# DG 14:1_20:5

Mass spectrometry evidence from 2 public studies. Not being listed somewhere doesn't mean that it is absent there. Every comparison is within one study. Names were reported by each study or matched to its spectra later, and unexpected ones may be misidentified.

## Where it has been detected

- liver (Mus musculus) — 1 study
- liver tumor (Mus musculus) — 1 study

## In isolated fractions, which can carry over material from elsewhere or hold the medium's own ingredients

- SH-SY5Y cells, endolysosomes (Homo sapiens) — 1 study